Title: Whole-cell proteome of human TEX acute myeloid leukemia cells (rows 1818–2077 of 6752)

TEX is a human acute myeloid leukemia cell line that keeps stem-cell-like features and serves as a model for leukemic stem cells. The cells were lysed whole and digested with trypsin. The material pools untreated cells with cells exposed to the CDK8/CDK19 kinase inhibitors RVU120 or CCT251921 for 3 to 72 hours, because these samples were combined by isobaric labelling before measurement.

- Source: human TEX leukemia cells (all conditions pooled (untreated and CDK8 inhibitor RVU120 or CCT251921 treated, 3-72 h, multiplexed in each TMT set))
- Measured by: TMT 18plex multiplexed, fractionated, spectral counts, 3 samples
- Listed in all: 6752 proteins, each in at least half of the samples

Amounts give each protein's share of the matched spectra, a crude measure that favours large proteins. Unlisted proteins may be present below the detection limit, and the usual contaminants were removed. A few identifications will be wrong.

PLOD3 (Multifunctional procollagen lysine hydroxylase and glycosyltransferase LH3): 0.016%; KIFC1 (Kinesin-like protein KIFC1): 0.016%; NPC2 (NPC intracellular cholesterol transporter 2): 0.016%; FDFT1 (Squalene synthase): 0.016%; SPTLC1 (Serine palmitoyltransferase 1): 0.016%; SRSF10/SRSF12 (Serine/arginine-rich splicing factor 10): 0.016%; GMPR (GMP reductase 1): 0.016%; TUBGCP2 (Gamma-tubulin complex component 2): 0.016%; PPP4C (Serine/threonine-protein phosphatase 4 catalytic subunit): 0.016%; TBC1D2B (TBC1 domain family member 2B): 0.016%; NDC80 (Kinetochore protein NDC80 homolog): 0.016%; EIF2B4 (Translation initiation factor eIF2B subunit delta): 0.016%; PFDN2 (Prefoldin subunit 2): 0.016%; PITPNA (Phosphatidylinositol transfer protein alpha isoform): 0.016%; DARS2 (Aspartate--tRNA ligase, mitochondrial): 0.016%; UQCRFS1P1/UQCRFS1 (Putative cytochrome b-c1 complex subunit Rieske-like protein 1): 0.015%; PPP1R12A (Protein phosphatase 1 regulatory subunit 12A): 0.015%; PRPS2 (Ribose-phosphate pyrophosphokinase 2): 0.015%; BRD1 (Bromodomain-containing protein 1): 0.015%; MRPS30 (Large ribosomal subunit protein mL65): 0.015%; METTL3 (N(6)-adenosine-methyltransferase catalytic subunit METTL3): 0.015%; PPP4R2 (Serine/threonine-protein phosphatase 4 regulatory subunit 2): 0.015%; BABAM1 (BRISC and BRCA1-A complex member 1): 0.015%; LGALS9/LGALS9B/LGALS9C (Galectin-9): 0.015%; EXOSC6 (Exosome complex component MTR3): 0.015%; DCXR (L-xylulose reductase): 0.015%; RPS27 (Small ribosomal subunit protein eS27): 0.015%; LSP1 (Lymphocyte-specific protein 1): 0.015%; GGH (Gamma-glutamyl hydrolase): 0.015%; DCK (Deoxycytidine kinase): 0.015%.
EIF3K (Eukaryotic translation initiation factor 3 subunit K): 0.015%; CMAS (N-acylneuraminate cytidylyltransferase): 0.015%; RAB15/RAB10 (Ras-related protein Rab-15): 0.015%; MFN2 (Mitofusin-2): 0.015%; WDR74 (WD repeat-containing protein 74): 0.015%; GNAQ (Guanine nucleotide-binding protein G(q) subunit alpha): 0.015%; PIKFYVE (1-phosphatidylinositol 3-phosphate 5-kinase): 0.015%; SEC61A1/SEC61A2 (Protein transport protein Sec61 subunit alpha isoform 1): 0.015%; EPB41L2 (Band 4.1-like protein 2): 0.015%; IPO11 (Importin-11): 0.015%; VTA1 (Vacuolar protein sorting-associated protein VTA1 homolog): 0.015%; NDUFA9 (NADH dehydrogenase [ubiquinone] 1 alpha subcomplex subunit 9, mitochondrial): 0.015%; GNL3 (Guanine nucleotide-binding protein-like 3): 0.015%; NOL8 (Nucleolar protein 8): 0.015%; ARMC8 (Armadillo repeat-containing protein 8): 0.015%; NAA50 (N-alpha-acetyltransferase 50): 0.015%; DHTKD1 (2-oxoadipate dehydrogenase complex component E1): 0.015%; NIPSNAP2 (Protein NipSnap homolog 2): 0.015%; NSDHL (Sterol-4-alpha-carboxylate 3-dehydrogenase, decarboxylating): 0.015%; BTF3L4 (Transcription factor BTF3 homolog 4): 0.015%; ARAP1 (Arf-GAP with Rho-GAP domain, ANK repeat and PH domain-containing protein 1): 0.015%; SEMA7A (Semaphorin-7A): 0.015%; ACY1 (Aminoacylase-1): 0.015%; MTPAP (Poly(A) RNA polymerase, mitochondrial): 0.015%; OSGEP (tRNA N6-adenosine threonylcarbamoyltransferase): 0.015%; ARHGEF7 (Rho guanine nucleotide exchange factor 7): 0.015%; NCAPD3 (Condensin-2 complex subunit D3): 0.015%; POLDIP2 (Polymerase delta-interacting protein 2): 0.015%; SCRIB (Protein scribble homolog): 0.015%; WDR81 (WD repeat-containing protein 81): 0.015%.
ILKAP (Integrin-linked kinase-associated serine/threonine phosphatase 2C): 0.015%; CHMP2A (Charged multivesicular body protein 2a): 0.015%; AK4 (Adenylate kinase 4, mitochondrial): 0.015%; CSRP1 (Cysteine and glycine-rich protein 1): 0.015%; RPL14 (Large ribosomal subunit protein eL14): 0.015%; STT3A (Dolichyl-diphosphooligosaccharide--protein glycosyltransferase subunit STT3A): 0.015%; PUS1 (Pseudouridylate synthase 1 homolog): 0.015%; TUBG1/TUBG2 (Tubulin gamma-1 chain): 0.015%; DHODH (Dihydroorotate dehydrogenase (quinone), mitochondrial): 0.015%; IGF2R (Cation-independent mannose-6-phosphate receptor): 0.015%; MRPL38 (Large ribosomal subunit protein mL38): 0.015%; GALNT1/GALNT13 (Polypeptide N-acetylgalactosaminyltransferase 1): 0.015%; REPIN1 (DNA-binding protein REPIN1): 0.015%; ITGA5 (Integrin alpha-5): 0.015%; HAT1 (Histone acetyltransferase type B catalytic subunit): 0.015%; TXNDC12 (Thioredoxin domain-containing protein 12): 0.015%; MYH10 (Myosin-10): 0.015%; DMAP1 (DNA methyltransferase 1-associated protein 1): 0.015%; EIF4A2 (Eukaryotic initiation factor 4A-II): 0.015%; NDUFAF2 (NADH dehydrogenase [ubiquinone] 1 alpha subcomplex assembly factor 2): 0.015%; PALM2AKAP2 (PALM2-AKAP2 fusion protein): 0.015%; ELOC (Elongin-C): 0.015%; APP (Amyloid-beta precursor protein): 0.015%; SUZ12 (Polycomb protein SUZ12): 0.015%; ITCH/WWP1 (E3 ubiquitin-protein ligase Itchy homolog): 0.015%; PPP6R2 (Serine/threonine-protein phosphatase 6 regulatory subunit 2): 0.015%; DNPEP (Aspartyl aminopeptidase): 0.015%; CAPNS1/CAPNS2 (Calpain small subunit 1): 0.015%; CREG1 (Protein CREG1): 0.015%; SPG11 (Spatacsin): 0.015%.
EDF1 (Endothelial differentiation-related factor 1): 0.015%; PSMD7 (26S proteasome non-ATPase regulatory subunit 7): 0.015%; NUDT21 (Cleavage and polyadenylation specificity factor subunit 5): 0.015%; EIF2B1 (Translation initiation factor eIF2B subunit alpha): 0.015%; PPME1 (Protein phosphatase methylesterase 1): 0.015%; MIDEAS (Mitotic deacetylase-associated SANT domain protein): 0.015%; HSD17B12 (Very-long-chain 3-oxoacyl-CoA reductase): 0.015%; KDM5C/KDM5D (Lysine-specific demethylase 5C): 0.015%; HTT (Huntingtin): 0.015%; UROD (Uroporphyrinogen decarboxylase): 0.015%; TOMM22 (Mitochondrial import receptor subunit TOM22 homolog): 0.015%; STRN (Striatin): 0.015%; SAMD9 (Sterile alpha motif domain-containing protein 9): 0.015%; TESC (Calcineurin B homologous protein 3): 0.015%; ILVBL (2-hydroxyacyl-CoA lyase 2): 0.015%; BSG (Basigin): 0.015%; WDR70 (WD repeat-containing protein 70): 0.015%; RPUSD2 (Pseudouridylate synthase RPUSD2): 0.015%; XRCC1 (DNA repair protein XRCC1): 0.015%; CEP170/CEP170P1 (Centrosomal protein of 170 kDa): 0.015%; PRKACA (cAMP-dependent protein kinase catalytic subunit alpha): 0.015%; TM9SF2 (Transmembrane 9 superfamily member 2): 0.015%; NAPRT (Nicotinate phosphoribosyltransferase): 0.015%; XRN1 (5'-3' exoribonuclease 1): 0.015%; TBK1 (Serine/threonine-protein kinase TBK1): 0.015%; WDR75 (WD repeat-containing protein 75): 0.015%; NUB1 (NEDD8 ultimate buster 1): 0.015%; PPIH (Peptidyl-prolyl cis-trans isomerase H): 0.015%; NRDE2 (Nuclear exosome regulator NRDE2): 0.015%; ATP8B1/ATP8B3/ATP8B2/… (Phospholipid-transporting ATPase IC): 0.015%.
VCPIP1 (Deubiquitinating protein VCPIP1): 0.015%; LAS1L (Ribosomal biogenesis protein LAS1L): 0.015%; HECTD3 (E3 ubiquitin-protein ligase HECTD3): 0.015%; ATP6V1C1/ATP6V1C2 (V-type proton ATPase subunit C 1): 0.015%; TOR1AIP1 (Torsin-1A-interacting protein 1): 0.015%; AP3M1 (AP-3 complex subunit mu-1): 0.015%; PM20D2 (Xaa-Arg dipeptidase): 0.015%; PTPN9 (Tyrosine-protein phosphatase non-receptor type 9): 0.015%; GET3 (ATPase GET3): 0.015%; GABPA (GA-binding protein alpha chain): 0.015%; FANCD2 (Fanconi anemia group D2 protein): 0.015%; ABI1 (Abl interactor 1): 0.015%; HLA-E (HLA class I histocompatibility antigen, alpha chain E): 0.015%; RFC4 (Replication factor C subunit 4): 0.015%; NCAPG2 (Condensin-2 complex subunit G2): 0.015%; ZNF207 (BUB3-interacting and GLEBS motif-containing protein ZNF207): 0.015%; CABIN1 (Calcineurin-binding protein cabin-1): 0.015%; CLPB (Mitochondrial disaggregase): 0.015%; METAP2 (Methionine aminopeptidase 2): 0.015%; CSTF1 (Cleavage stimulation factor subunit 1): 0.015%; CSNK2B (Casein kinase II subunit beta): 0.015%; COQ9 (Ubiquinone biosynthesis protein COQ9, mitochondrial): 0.015%; ETFDH (Electron transfer flavoprotein-ubiquinone oxidoreductase, mitochondrial): 0.015%; ACSL5 (Long-chain-fatty-acid--CoA ligase 5): 0.015%; WDR46 (WD repeat-containing protein 46): 0.015%; TBC1D5 (TBC1 domain family member 5): 0.015%; IKBKB (Inhibitor of nuclear factor kappa-B kinase subunit beta): 0.015%; GOLGA5 (Golgin subfamily A member 5): 0.015%; TSFM (Elongation factor Ts, mitochondrial): 0.015%; POLG (DNA polymerase subunit gamma-1): 0.014%.
MORF4L1 (Mortality factor 4-like protein 1): 0.014%; WRNIP1 (ATPase WRNIP1): 0.014%; GBP6/GBP7/GBP4 (Guanylate-binding protein 6): 0.014%; ITGB3 (Integrin beta-3): 0.014%; RFC1 (Replication factor C subunit 1): 0.014%; NCF2 (Neutrophil cytosol factor 2): 0.014%; ZC3H11B/ZC3H11A (Zinc finger CCCH domain-containing protein 11B): 0.014%; PTPA (Serine/threonine-protein phosphatase 2A activator): 0.014%; CIP2A (Protein CIP2A): 0.014%; MIOS (GATOR2 complex protein MIOS): 0.014%; NMI (N-myc-interactor): 0.014%; UBQLN3/UBQLN4 (Ubiquilin-3): 0.014%; CCDC85B/TRIM56 (Coiled-coil domain-containing protein 85B): 0.014%; NELFB (Negative elongation factor B): 0.014%; CBL (E3 ubiquitin-protein ligase CBL): 0.014%; SMARCB1 (SWI/SNF-related matrix-associated actin-dependent regulator of chromatin subfamily B member 1): 0.014%; CTAGE15/CTAGE9/CTAGE8/… (cTAGE family member 15): 0.014%; CTSB (Cathepsin B): 0.014%; NSUN5P1/NSUN5P2/NSUN5 (Putative NOL1/NOP2/Sun domain family member 5B): 0.014%; AHCYL1 (S-adenosylhomocysteine hydrolase-like protein 1): 0.014%; NIPSNAP1 (Protein NipSnap homolog 1): 0.014%; RPL21 (Large ribosomal subunit protein eL21): 0.014%; ZCCHC3 (Zinc finger CCHC domain-containing protein 3): 0.014%; PRIM2 (DNA primase large subunit): 0.014%; RASGRP2 (RAS guanyl-releasing protein 2): 0.014%; ADPRS (ADP-ribosylhydrolase ARH3): 0.014%; GAA (Lysosomal alpha-glucosidase): 0.014%; VIPAS39 (Spermatogenesis-defective protein 39 homolog): 0.014%; THOC6 (THO complex subunit 6): 0.014%; TRIM22 (E3 ubiquitin-protein ligase TRIM22): 0.014%.
MYDGF (Myeloid-derived growth factor): 0.014%; ATRN (Attractin): 0.014%; TDP1 (Tyrosyl-DNA phosphodiesterase 1): 0.014%; CHEK2/DCLK3 (Serine/threonine-protein kinase Chk2): 0.014%; HIRIP3 (HIRA-interacting protein 3): 0.014%; PMM2 (Phosphomannomutase 2): 0.014%; UBE2M (NEDD8-conjugating enzyme Ubc12): 0.014%; STRBP (Spermatid perinuclear RNA-binding protein): 0.014%; PBXIP1 (Pre-B-cell leukemia transcription factor-interacting protein 1): 0.014%; FKBP1A (Peptidyl-prolyl cis-trans isomerase FKBP1A): 0.014%; RPTOR (Regulatory-associated protein of mTOR): 0.014%; PSMA2 (Proteasome subunit alpha type-2): 0.014%; RAB18 (Ras-related protein Rab-18): 0.014%; NADK2 (NAD kinase 2, mitochondrial): 0.014%; SCCPDH (Saccharopine dehydrogenase-like oxidoreductase): 0.014%; CTPS2 (CTP synthase 2): 0.014%; MPG (DNA-3-methyladenine glycosylase): 0.014%; ZNF326 (DBIRD complex subunit ZNF326): 0.014%; PDIA5 (Protein disulfide-isomerase A5): 0.014%; ARHGAP17 (Rho GTPase-activating protein 17): 0.014%; CHUK (Inhibitor of nuclear factor kappa-B kinase subunit alpha): 0.014%; NOP16 (Nucleolar protein 16): 0.014%; MED23 (Mediator of RNA polymerase II transcription subunit 23): 0.014%; ACSS1 (Acetyl-coenzyme A synthetase 2-like, mitochondrial): 0.014%; MRPL24 (Large ribosomal subunit protein uL24m): 0.014%; TRIO (Triple functional domain protein): 0.014%; USP19 (Ubiquitin carboxyl-terminal hydrolase 19): 0.014%; RCSD1 (CapZ-interacting protein): 0.014%; CNTRL (Centriolin): 0.014%; CDK9 (Cyclin-dependent kinase 9): 0.014%.
MRPL28 (Large ribosomal subunit protein bL28m): 0.014%; EED (Polycomb protein EED): 0.014%; PAXBP1 (PAX3- and PAX7-binding protein 1): 0.014%; MAX (Protein max): 0.014%; PFDN6 (Prefoldin subunit 6): 0.014%; AGPAT5 (1-acyl-sn-glycerol-3-phosphate acyltransferase epsilon): 0.014%; RCL1 (RNA 3'-terminal phosphate cyclase-like protein): 0.014%; HEBP1 (Heme-binding protein 1): 0.014%; C4BPA (C4b-binding protein alpha chain): 0.014%; RABEP2 (Rab GTPase-binding effector protein 2): 0.014%; BCAT1 (Branched-chain-amino-acid aminotransferase, cytosolic): 0.014%; TIMM13 (Mitochondrial import inner membrane translocase subunit Tim13): 0.014%; ITM2A (Integral membrane protein 2A): 0.014%; TUT7 (Terminal uridylyltransferase 7): 0.014%; TARS2 (Threonine--tRNA ligase, mitochondrial): 0.014%; HGH1 (Protein HGH1 homolog): 0.014%; NDUFS6 (NADH dehydrogenase [ubiquinone] iron-sulfur protein 6, mitochondrial): 0.014%; TAX1BP1 (Tax1-binding protein 1): 0.014%; UBQLN1 (Ubiquilin-1): 0.014%; EIF1AY/EIF1AX (Eukaryotic translation initiation factor 1A, Y-chromosomal): 0.014%; RAP2B (Ras-related protein Rap-2b): 0.014%; WDR18 (WD repeat-containing protein 18): 0.014%; BUB1B (Mitotic checkpoint serine/threonine-protein kinase BUB1 beta): 0.014%; GLA (Alpha-galactosidase A): 0.014%; ANKRD27 (Ankyrin repeat domain-containing protein 27): 0.014%; LRWD1 (Leucine-rich repeat and WD repeat-containing protein 1): 0.014%; CNOT9 (CCR4-NOT transcription complex subunit 9): 0.014%; USP8 (Ubiquitin carboxyl-terminal hydrolase 8): 0.014%; ATP2B1 (Plasma membrane calcium-transporting ATPase 1): 0.014%; HERC4 (Probable E3 ubiquitin-protein ligase HERC4): 0.014%.
CIAPIN1 (Anamorsin): 0.014%; SEC24A (Protein transport protein Sec24A): 0.014%; ABCD3 (ATP-binding cassette sub-family D member 3): 0.014%; SH3GL1/SH3GL2 (Endophilin-A2): 0.014%; ATP6V0D1 (V-type proton ATPase subunit d 1): 0.014%; RBM6 (RNA-binding protein 6): 0.014%; SEC24B (Protein transport protein Sec24B): 0.014%; RNASEH2B (Ribonuclease H2 subunit B): 0.014%; CPSF7 (Cleavage and polyadenylation specificity factor subunit 7): 0.014%; UCHL5 (Ubiquitin carboxyl-terminal hydrolase isozyme L5): 0.014%; GORASP2 (Golgi reassembly-stacking protein 2): 0.014%; NELFCD (Negative elongation factor C/D): 0.014%; PC (Pyruvate carboxylase, mitochondrial): 0.014%; CNPY3 (Protein canopy homolog 3): 0.014%; MRPL45 (Large ribosomal subunit protein mL45): 0.014%; LIMS1/LIMS2 (LIM and senescent cell antigen-like-containing domain protein 1): 0.014%; TGFB1 (Transforming growth factor beta-1 proprotein): 0.014%; ACP1 (Low molecular weight phosphotyrosine protein phosphatase): 0.014%; MSH3 (DNA mismatch repair protein Msh3): 0.014%; CYC1 (Cytochrome c1, heme protein, mitochondrial): 0.014%.